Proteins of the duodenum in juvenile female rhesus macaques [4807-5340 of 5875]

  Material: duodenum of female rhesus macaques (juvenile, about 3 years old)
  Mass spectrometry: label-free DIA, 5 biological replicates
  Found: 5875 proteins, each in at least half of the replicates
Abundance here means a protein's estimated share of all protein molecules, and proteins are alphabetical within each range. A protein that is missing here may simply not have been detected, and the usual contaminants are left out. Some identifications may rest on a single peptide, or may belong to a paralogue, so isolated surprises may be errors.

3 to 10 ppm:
A0A0H4LDV5 (Immunglobulin light chain variable region); A0A1D5Q145; A0A1D5Q2W2; A0A1D5Q4T1; A0A1D5Q4X0; A0A1D5Q602; A0A1D5Q6B9; A0A1D5Q736; A0A1D5Q7F3; A0A1D5Q7W8; A0A1D5Q8R7; A0A1D5Q911; A0A1D5QAL8 (Probable ATP-dependent RNA helicase DDX56); A0A1D5QAU7; A0A1D5QAV8; A0A1D5QBY9; A0A1D5QC18; A0A1D5QC71; A0A1D5QD33; A0A1D5QDZ5; A0A1D5QE15; A0A1D5QE17; A0A1D5QEU9; A0A1D5QIR0; A0A1D5QJZ0; A0A1D5QK63; A0A1D5QKB6; A0A1D5QKS0.
A0A1D5QM80; A0A1D5QMK7; A0A1D5QMM3; A0A1D5QP12; A0A1D5QQ67; A0A1D5QQI5; A0A1D5QQL8; A0A1D5QTJ7; A0A1D5QTV2; A0A1D5QUU4; A0A1D5QXW7; A0A1D5QY19; A0A1D5QZJ3; A0A1D5QZV7; A0A1D5R039; A0A1D5R0F8; A0A1D5R0J5; A0A1D5R1H3; A0A1D5R1J8; A0A1D5R2U1; A0A1D5R2V6; A0A1D5R4G0; A0A1D5R4X3; A0A1D5R5G0; A0A1D5R788; A0A1D5R7S9; A0A1D5R7T5; A0A1D5R8P4.
A0A1D5R9R3; A0A1D5RB05; A0A1D5RBV9; A0A1D5RC11; A0A1D5RC87 (TXLNGX); A0A1D5RE67; A0A1D5RFI3; A0A1D5RFZ9; A0A1D5RH16; A0A1D5RI44; A0A1D5RIC6; A0A1D5RJJ7; A0A1D5RJR6; AASDHPPT (L-aminoadipate-semialdehyde dehydrogenase-phosphopantetheinyl transferase); AASS (Alpha-aminoadipic semialdehyde synthase, mitochondrial); ABI3 (ABI gene family member 3); ACAD10 (Acyl-CoA dehydrogenase family member 10 isoform b); ADH4 (Alcohol dehydrogenase 4 (class II), pi polypeptide); AFG2A (ATPase family gene 2 protein homolog A); AHCTF1 (AT-hook containing transcription factor 1); AKT2 (non-specific serine/threonine protein kinase); ALOX5 (Polyunsaturated fatty acid 5-lipoxygenase); ANAPC7 (Anaphase-promoting complex subunit 7); ANKRD13A (Ankyrin repeat domain-containing protein 13A); ANKRD44 (Ankyrin repeat domain 44); AQP11 (Aquaporin); ARFRP1 (ADP-ribosylation factor-related protein 1); ARHGAP30 (Rho GTPase activating protein 30).
ARID1A (AT-rich interaction domain 1A); ARMC8 (Armadillo repeat-containing protein 8); ARSB (Arylsulfatase B); ASCC1 (Activating signal cointegrator 1 complex subunit 1); ATP6AP2 (Renin receptor); B3GLCT (Beta-1,3-glucosyltransferase); B3GNT2 (Hexosyltransferase); B3GNT7 (Hexosyltransferase); B4GALT4 (Beta-1,4-galactosyltransferase); BCAS3 (BCAS3 microtubule associated cell migration factor); BCHE (Carboxylic ester hydrolase); BLOC1S3 (Biogenesis of lysosome-related organelles complex 1 subunit 3); BPNT2 (Golgi-resident adenosine 3',5'-bisphosphate 3'-phosphatase); BRD3 (Bromodomain containing 3); BVES (Popeye domain-containing protein 1); BYSL (Bystin like); C2CD2L (C2CD2 like); C3H7orf50 (Chromosome 3 C7orf50 homolog); C8B (Complement component C8 beta chain); CA8 (Carbonic anhydrase); CADM3 (Cell adhesion molecule 3); CAMK1 (calcium/calmodulin-dependent protein kinase); CASP4 (Caspase 4); CASP9 (Caspase-9); CC2D1B (Coiled-coil and C2 domain-containing protein 1B); CCDC134 (Coiled-coil domain containing 134); CCR10 (C-C chemokine receptor type 10); CD14 (Monocyte differentiation antigen CD14).
CD34 (CD34 molecule); CDC16 (Cell division cycle 16); CDC40 (Pre-mRNA-processing factor 17); CDC42BPG (Serine/threonine-protein kinase MRCK gamma); CDK5 (Cyclin-dependent kinase 5); CDKAL1 (tRNA-t(6)A37 methylthiotransferase); CEP170B (Centrosomal protein 170B); CHCHD5 (Coiled-coil-helix-coiled-coil-helix domain containing 5); CHCHD6 (Coiled-coil-helix-coiled-coil-helix domain containing 6); CHP2 (Calcineurin like EF-hand protein 2); CIAO3 (Cytosolic iron-sulfur assembly component 3); CIC (Protein capicua homolog); CLEC16A (C-type lectin domain containing 16A); CMTR1 (Cap-specific mRNA (nucleoside-2'-O-)-methyltransferase 1); CNOT3 (CCR4-NOT transcription complex subunit 3); COA4 (Coiled-coil-helix-coiled-coil-helix domain-containing protein 8); COBLL1 (Cordon-bleu WH2 repeat protein like 1); CPB1 (Carboxypeptidase B); CRYM (Ketimine reductase mu-crystallin); CRYZL1 (Quinone oxidoreductase-like protein 1); CSTF2T (Cleavage stimulation factor subunit 2 tau variant); CTCF (Transcriptional repressor CTCF); CTR9 (RNA polymerase-associated protein CTR9 homolog); CTSE (Cathepsin E); CWC27 (Spliceosome-associated protein CWC27 homolog); DAB1 (DAB adaptor protein 1); DBR1 (Lariat debranching enzyme); DCAF8 (Peroxisomal biogenesis factor 19).
DDHD2 (DDHD domain containing 2); DDX49 (Probable ATP-dependent RNA helicase DDX49); DDX54 (ATP-dependent RNA helicase DDX54); DEPTOR (DEP domain-containing mTOR-interacting protein); DFFB (DNA fragmentation factor subunit beta); DGUOK (Deoxyguanosine kinase); DLG3 (Discs large MAGUK scaffold protein 3); DMWD (non-specific serine/threonine protein kinase); DNAJB5 (DnaJ heat shock protein family (Hsp40) member B5); DNAJC1 (DnaJ homolog subfamily C member 1); DOCK11 (Dedicator of cytokinesis 11); DOCK6 (Dedicator of cytokinesis 6); DOCK7 (Dedicator of cytokinesis 7); DOCK8 (Dedicator of cytokinesis 8); DOCK9 (Dedicator of cytokinesis 9); DPP7 (Dipeptidyl peptidase 2); DPP8 (dipeptidyl-peptidase IV); DQX1 (ATP-dependent RNA helicase homolog DQX1); EEPD1 (Endonuclease/exonuclease/phosphatase family domain-containing protein 1); EFNB1 (Ephrin-B1); EFR3A (Protein EFR3 homolog A); EGK_00211 (Nicotinamide-nucleotide adenylyltransferase); EGK_00345 (Peptidase S1 domain-containing protein); EGK_01260 (RFX-type winged-helix domain-containing protein); EGK_02797 (tRNA (uracil-5-)-methyltransferase homolog A); EGK_02846 (Ig-like domain-containing protein); EGK_02864 (Ig-like domain-containing protein); EGK_03043 (ER lumen protein-retaining receptor).
EGK_03092 (Phosphomannomutase); EGK_03251 (Fructose-2,6-bisphosphatase TIGAR); EGK_03995 (Rabenosyn, RAB effector); EGK_04479 (Interferon-induced helicase C domain-containing protein 1); EGK_05557 (Ig-like domain-containing protein); EGK_05987 (U4/U6.U5 tri-snRNP-associated 110 kDa protein); EGK_06286 (Protein FAM180B); EGK_06328 (Tetraspanin); EGK_08067 (Kinesin-like protein KIF1C); EGK_09065 (Caspase recruitment domain-containing protein 14); EGK_09066 (N-sulfoglucosamine sulfohydrolase); EGK_09178 (Poly [ADP-ribose] polymerase); EGK_09754 (Serpin domain-containing protein); EGK_09969 (tRNA-dihydrouridine(47) synthase [NAD(P)(+)]); EGK_10115 (Mitochondrial import inner membrane translocase subunit Tim29); EGK_10522 (Zinc finger protein 566); EGK_10566 (Protein FAM98C); EGK_11469 (Inositol 1,4,5-trisphosphate receptor); EGK_11687 (Elongator complex protein 6); EGK_12465 (Periplakin); EGK_12750 (T-cell immunomodulatory protein); EGK_12814 (Copine-2); EGK_13296 (GC-rich sequence DNA-binding factor 1); EGK_13528 (TSC22 domain family protein 4); EGK_14004 (DUF4097 domain-containing protein); EGK_14680 (Mediator of DNA damage checkpoint protein 1); EGK_15363 (Receptor-type tyrosine-protein phosphatase kappa); EGK_15391 (Transcription factor BTF3).
EGK_18415 (Maleylacetoacetate isomerase); EGK_18461 (D-glutamate cyclase, mitochondrial); EGK_19449 (Enoyl-CoA hydratase domain-containing protein 3, mitochondrial); EGK_20005 (Armadillo-like helical domain-containing protein); EGK_20445 (non-specific serine/threonine protein kinase); EGK_20580 (Protein LAS1-like protein); EHBP1 (EH domain binding protein 1); EI24 (EI24 autophagy associated transmembrane protein); ELMO2 (Engulfment and cell motility 2); ELP4 (Elongator complex protein 4); EMSY (BRCA2-interacting transcriptional repressor EMSY); ENPP1 (Ectonucleotide pyrophosphatase/phosphodiesterase family member 1); EPB41L1 (Erythrocyte membrane protein band 4.1 like 1); EPB41L5 (Band 4.1-like protein 5); EPM2A (EPM2A glucan phosphatase, laforin); ERAL1 (GTPase Era, mitochondrial); ERBIN (Erbin); ERC1 (ELKS/RAB6-interacting/CAST family member 1); ERLEC1 (Endoplasmic reticulum lectin); EXOG (Exo/endonuclease G); F6PIR9; F6PP78; F6R1S4; F6S8C8; F6SC78; F6SSR9; F6TIZ9; F6TKK7.
F6UFR3; F6W6K7; F6Y0T1; F7A4L9; F7AGN0; F7AHN7; F7ALL1; F7AQ89; F7B665; F7BHL7; F7BLN5; F7BM73; F7BZ90; F7CHF2; F7CQP1; F7D9Z5; F7DG28; F7E2P3; F7EX02; F7F708; F7F8K7; F7FF32; F7FPV8 (Kringle domain-containing protein); F7G329; F7GSN5; F7GU34; F7HDP8; F7HG72.
F7HHE9; FAM103A1 (RNA guanine-7 methyltransferase activating subunit); FAM120B (Constitutive coactivator of peroxisome proliferator-activated receptor gamma); FAM177A1 (Family with sequence similarity 177 member A1); FAM21A (WASH complex subunit FAM21A); FASTKD2 (FAST kinase domains 2); FBXL8 (F-box/LRR-repeat protein 8); FGD4 (FYVE, RhoGEF and PH domain containing 4); FGF2 (Fibroblast growth factor); FHL3 (Four and a half LIM domains protein 3); FLYWCH2 (FLYWCH family member 2); FOLR2 (Folate receptor beta); G7MLU9; G7NGQ1; GALC (Galactocerebrosidase); GALNS (N-acetylgalactosamine-6-sulfatase); GALNT12 (Polypeptide N-acetylgalactosaminyltransferase); GAN (Gigaxonin); GBA2 (Non-lysosomal glucosylceramidase); GDAP1 (Ganglioside-induced differentiation-associated protein 1); GID8 (GID complex subunit 8 homolog); GP2 (Glycoprotein 2); GPKOW (G-patch domain and KOW motifs-containing protein); GPR89A (G protein-coupled receptor 89A); GRIPAP1 (GRIP1 associated protein 1); GRK6 (G protein-coupled receptor kinase); GTF3C1 (Ral transcription factor IIIC subunit 1); GUCA2A (Guanylin).
H6PD (Hexose-6-phosphate dehydrogenase/glucose 1-dehydrogenase); H9H3U9 (Uncharacterized protein); HACE1 (E3 ubiquitin-protein ligase HACE1); HK3 (Hexokinase-3); HMCN2 (Hemicentin-2); HOOK1 (Hook microtubule tethering protein 1); HPDL (4-hydroxyphenylpyruvate dioxygenase); HSPA1A (Heat shock 70 kDa protein 1A/1B); HTATSF1 (17S U2 SnRNP complex component HTATSF1); IMPA2 (Inositol-1-monophosphatase); INPP4B (phosphatidylinositol-3,4-bisphosphate 4-phosphatase); INPP5A (inositol-polyphosphate 5-phosphatase); INTS13 (Cell cycle regulator Mat89Bb homolog); INTS8 (Integrator complex subunit 8); IPO8 (Importin 8); ISG20 (Interferon stimulated exonuclease 20); ITGA4 (Integrin alpha-4); ITGAL (Integrin alpha-L); ITPKB (Kinase); JMJD7 (Bifunctional peptidase and (3S)-lysyl hydroxylase JMJD7); KDM2A ([histone H3]-dimethyl-L-lysine(36) demethylase); KDM3B (Lysine-specific demethylase); KIF2A (Kinesin-like protein); KIF3A (Kinesin-like protein); KLHL42 (Kelch-like protein 42); KNOP1 (Lysine rich nucleolar protein 1); L2HGDH (L-2-hydroxyglutarate dehydrogenase, mitochondrial); LEF1 (Lymphoid enhancer-binding factor 1).
LEMD3 (Inner nuclear membrane protein Man1); LIG1 (DNA ligase); LLGL1 (LLGL scribble cell polarity complex component 1); LLPH (Protein LLP homolog); LOC100425888 (Anoctamin); LOC106996466 (RING-type E3 ubiquitin transferase); LOC114669773 (Alpha-amylase); LOC719262 (DNA polymerase); LPCAT4 (Lysophosphatidylcholine acyltransferase 4); LPGAT1 (Lysophosphatidylglycerol acyltransferase 1); LPIN2 (phosphatidate phosphatase); LSR (Lipolysis stimulated lipoprotein receptor); LYRM1 (LYR motif containing 1); MAGI1 (Membrane-associated guanylate kinase, WW and PDZ domain-containing protein 1); Mamu-DQB (MHC class II antigen); Mamu-DRB1 (MHC class II antigen); MAN1A2 (alpha-1,2-Mannosidase); MANBA (Beta-mannosidase); MAP6 (Microtubule-associated protein 6 isoform 2); MAPK14 (Mitogen-activated protein kinase 14); MB (Myoglobin); MCFD2 (Multiple coagulation factor deficiency 2, ER cargo receptor complex subunit); MCM3AP (Germinal-center associated nuclear protein); MED30 (Mediator of RNA polymerase II transcription subunit 30); MFGE8 (Milk fat globule EGF and factor V/VIII domain containing); MGAT5 (alpha-1,6-mannosyl-glycoprotein 6-beta-N-acetylglucosaminyltransferase); MICU1 (Calcium uptake protein 1, mitochondrial); MICU2 (Mitochondrial calcium uptake 2).
MIER1 (Mesoderm induction early response protein 1); MLF2 (Myeloid leukemia factor 2); MMP9 (Matrix metalloproteinase-9); MOCOS (Molybdenum cofactor sulfurase); MOCS3 (Adenylyltransferase and sulfurtransferase MOCS3); MPEG1 (Macrophage-expressed gene 1 protein); MRE11 (Double-strand break repair protein); MRTO4 (Ribosome assembly factor mrt4); MSI1 (RNA-binding protein Musashi homolog 1); MTG1 (Mitochondrial GTPase 1); MTM1 (Myotubularin); MTMR1 (phosphatidylinositol-3,5-bisphosphate 3-phosphatase); MTMR9 (Myotubularin-related protein 9); MTR (Methionine synthase); MVK (Mevalonate kinase); NAA16 (N-alpha-acetyltransferase 16, NatA auxiliary subunit); NAA40 (N-alpha-acetyltransferase 40); NAT2 (arylamine N-acetyltransferase); NBEAL2 (Neurobeachin-like protein 2); NCAPD2 (Condensin complex subunit 1); NCKAP1L (NCK associated protein 1 like); NDUFAF5 (Arginine-hydroxylase NDUFAF5, mitochondrial); NDUFAF8 (NADH:ubiquinone oxidoreductase complex assembly factor 8); NDUFC1 (NADH dehydrogenase [ubiquinone] 1 subunit C1, mitochondrial); NEDD4L (E3 ubiquitin-protein ligase NEDD4-like); NEFH (Uncharacterized protein); NF1 (Neurofibromin); NFRKB (Nuclear factor related to kappa-B-binding protein).
NHSL3 (NHS like 3); NISCH (Nischarin); NME7 (NME/NM23 family member 7); NOA1 (Nitric oxide associated 1); NOL4L (Nucleolar protein 4 like); NOL9 (Polynucleotide 5'-hydroxyl-kinase NOL9); NOP10 (H/ACA ribonucleoprotein complex subunit 3); NOP16 (Nucleolar protein 16); NOSIP (Nitric oxide synthase-interacting protein); NR2F6 (Nuclear receptor subfamily 2 group F member 6); NTMT1 (N-terminal Xaa-Pro-Lys N-methyltransferase 1); NUBP1 (Cytosolic Fe-S cluster assembly factor NUBP1); NUDT15 (Nucleotide triphosphate diphosphatase NUDT15); NUP85 (Nuclear pore complex protein Nup85); OLFML3 (Homeodomain interacting protein kinase 1); OSBPL8 (Oxysterol-binding protein); OSBPL9 (Oxysterol-binding protein); OTUD4 (OTU domain-containing protein 4); OTULINL (OTU deubiquitinase with linear linkage specificity like); OXR1 (Oxidation resistance protein 1); P2RX4 (P2X purinoceptor); PAK4 (non-specific serine/threonine protein kinase); PARP9 (Poly(ADP-ribose) polymerase family member 9); PCM1 (Pericentriolar material 1); PCOLCE (Procollagen C-endopeptidase enhancer 1); PDE3A (Phosphodiesterase); PDSS2 (Decaprenyl-diphosphate synthase subunit 2); PFN2 (Profilin).
PGLYRP2 (Peptidoglycan recognition protein 2); PIK3R1 (Phosphatidylinositol 3-kinase regulatory subunit alpha); PIK3R4 (Phosphoinositide 3-kinase regulatory subunit 4); PLCB4 (1-phosphatidylinositol 4,5-bisphosphate phosphodiesterase); PLEK (Pleckstrin); PLIN1 (Perilipin); PLPP1 (Phospholipid phosphatase 1); PLXDC2 (Plexin domain containing 2); PNLIPRP2 (Triacylglycerol lipase); POLD2 (DNA polymerase delta subunit 2); POMGNT2 (Protein O-linked-mannose beta-1,4-N-acetylglucosaminyltransferase 2); PPHLN1 (Periphilin 1); PPM1F (Protein phosphatase 1F); PPP1R1A (Protein phosphatase 1 regulatory subunit 1A); PPP1R9B (Protein phosphatase 1 regulatory subunit 9B); PPP6R1 (Protein phosphatase 6 regulatory subunit 1); PRKAB1 (5'-AMP-activated protein kinase subunit beta-1); PRKAB2 (5'-AMP-activated protein kinase subunit beta-2); PRKG1 (cGMP-dependent protein kinase); PTPRK (Receptor-type tyrosine-protein phosphatase kappa); PUM1 (Pumilio homolog 1); PWP1 (Periodic tryptophan protein 1 homolog); QSOX1 (Sulfhydryl oxidase); QTRT2 (Queuine tRNA-ribosyltransferase accessory subunit 2); RAB34 (Ras-related protein Rab-34); RABGEF1 (Rab5 GDP/GTP exchange factor); RAI14 (Retinoic acid induced 14); RALGAPA1 (Ral GTPase activating protein catalytic subunit alpha 1).
RBBP6 (E3 ubiquitin-protein ligase RBBP6); RBM33 (RNA-binding protein 33); RBMS1 (RNA binding motif single stranded interacting protein 1); RBPJ (Recombining binding protein suppressor of hairless); REEP3 (Receptor expression-enhancing protein); REPS1 (RALBP1 associated Eps domain containing 1); RETREG2 (Reticulophagy regulator family member 2); RGS10 (Regulator of G protein signaling 10); RNF14 (E3 ubiquitin-protein ligase RNF14); RNF40 (E3 ubiquitin protein ligase); RPAP3 (RNA polymerase II-associated protein 3); RPS6KA4 (non-specific serine/threonine protein kinase); RPTOR (Regulatory-associated protein of mTOR); RREB1 (Ras-responsive element-binding protein 1); SBF1 (SET binding factor 1); SCAF1 (SR-related CTD associated factor 1); SCFD2 (Sec1 family domain containing 2); SCYL2 (SCY1-like protein 2); SCYL3 (Protein-associating with the carboxyl-terminal domain of ezrin); SEMA4B (Semaphorin-4B); SIGLEC1 (Sialoadhesin); SIL1 (Nucleotide exchange factor SIL1); SKAP2 (Src kinase-associated phosphoprotein 2); SLC12A4 (Solute carrier family 12 member 4); SLC16A10 (Solute carrier family 16 member 10); SLC1A4 (Amino acid transporter); SLC25A40 (Mitochondrial glutathione transporter SLC25A40); SLC2A3 (Solute carrier family 2, facilitated glucose transporter member 3).
SLC2A5 (Solute carrier family 2, facilitated glucose transporter member 5); SLC6A6 (Transporter); SLCO2A1 (Solute carrier organic anion transporter family member); SMG8 (Nonsense-mediated mRNA decay factor SMG8); SMNDC1 (Survival of motor neuron-related-splicing factor 30); SMPD4 (Sphingomyelin phosphodiesterase 4); SOWAHA (Sosondowah ankyrin repeat domain family member A); SOWAHC (Sosondowah ankyrin repeat domain family member C); SP140 (SP140 nuclear body protein); SPARC (SPARC); SPART (Spartin); SPATS2L (SPATS2-like protein isoform a); SPRYD7 (SPRY domain-containing protein 7); SRBD1 (S1 RNA-binding domain-containing protein 1); STAP2 (Signal-transducing adaptor protein 2); STK26 (Serine/threonine-protein kinase 26); STXBP6 (Syntaxin-binding protein 6); SUN1 (Sad1 and UNC84 domain containing 1); SYNGR1 (Synaptogyrin 1); TACC2 (Transforming acidic coiled-coil containing protein 2); TAF6 (Transcription initiation factor TFIID subunit 6); TATDN1 (Deoxyribonuclease TATDN1); TBC1D23 (TBC1 domain family member 23); TBC1D5 (TBC1 domain family member 5); TBCE (Tubulin-specific chaperone E); TFIP11 (Tuftelin-interacting protein 11); THNSL2 (Threonine synthase-like 2); TIA1 (TIA1 cytotoxic granule associated RNA binding protein).
TIMP1 (Metalloproteinase inhibitor 1); TMEM165 (GDT1 family protein); TMEM198 (Transmembrane protein 198); TMEM223 (Transmembrane protein 223); TMEM35A (Novel acetylcholine receptor chaperone); TMEM45B (Transmembrane protein 45B); TMEM55B (Phosphatidylinositol-4,5-bisphosphate 4-phosphatase); TMOD2 (Tropomodulin 2); TNFAIP2 (Tumor necrosis factor alpha-induced protein 2); TNIP1 (TNFAIP3-interacting protein 1); TNNI3K (TNNI3 interacting kinase); TOMM5 (Mitochondrial import receptor subunit TOM5 homolog isoform 1); TOP2A (DNA topoisomerase 2); TOP3B (DNA topoisomerase); TRIP4 (Activating signal cointegrator 1); TRRAP (Transformation/transcription domain associated protein); TTC15 (Trafficking protein particle complex subunit 12); TTC19 (Tetratricopeptide repeat protein 19, mitochondrial); TTC4 (Tetratricopeptide repeat domain 4); TTC7A (Tetratricopeptide repeat domain 7A); TTC9C (Tetratricopeptide repeat protein 9C); TUBB3 (Tubulin beta chain); UBA7 (Ubiquitin-like modifier-activating enzyme 7); UBE2E1 (E2 ubiquitin-conjugating enzyme); UBE2J1 (Ubiquitin-conjugating enzyme E2 J1); UBL7 (Ubiquitin-like protein 7); UBR2 (E3 ubiquitin-protein ligase); UEVLD (UEV and lactate/malate dehyrogenase domains).
USP11 (ubiquitinyl hydrolase 1); USP19 (Ubiquitin carboxyl-terminal hydrolase 19); USP4 (Ubiquitin carboxyl-terminal hydrolase); UXT (Protein UXT); VAMP7 (Vesicle-associated membrane protein 7); VARS2 (Valine--tRNA ligase, mitochondrial); VAV1 (Vav guanine nucleotide exchange factor 1); VCPIP1 (Deubiquitinating protein VCPIP1); VIRMA (Vir like m6A methyltransferase associated); VPS13A (Vacuolar protein sorting 13 homolog A); VPS37B (VPS37B subunit of ESCRT-I); VPS41 (Vacuolar protein sorting-associated protein 41 homolog); VPS52 (Vacuolar protein sorting-associated protein 52 homolog); VTI1A (Vesicle transport through interaction with t-SNAREs homolog 1A); WAC (WW domain-containing adapter protein with coiled-coil); WDR12 (Ribosome biogenesis protein WDR12); WDR33 (pre-mRNA 3' end processing protein WDR33); WIPF2 (WAS/WASL-interacting protein family member 2); WNK1 (non-specific serine/threonine protein kinase); XPO5 (Exportin-5); XRCC1 (X-ray repair cross complementing 1); XRN1 (5'-3' exoribonuclease 1); XYLB (Xylulose kinase); YEATS4 (YEATS domain-containing protein 4); YIPF1 (Nucleoporin NDC1); YTHDF2 (YTH domain-containing family protein); ZC3H4 (Zinc finger CCCH domain-containing protein 4); ZNF148 (Zinc finger protein 148).
ZNF593 (Zinc finger protein 593); ZNRF2 (E3 ubiquitin-protein ligase ZNRF2).